Title: Mitochondrial fission regulator (MTFR1L), Macaca fascicularis

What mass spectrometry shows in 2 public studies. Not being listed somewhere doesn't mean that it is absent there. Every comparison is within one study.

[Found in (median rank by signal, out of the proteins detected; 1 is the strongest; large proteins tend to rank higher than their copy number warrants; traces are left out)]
cerebral cortex — no. 2500 of 5300 (1 study)
spinal cord — no. 3000 of 5200 (1 study)

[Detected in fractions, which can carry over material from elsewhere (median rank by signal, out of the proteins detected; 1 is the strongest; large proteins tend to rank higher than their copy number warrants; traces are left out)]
cerebral cortex, synaptosomes — no. 570 of 7900 (1 study)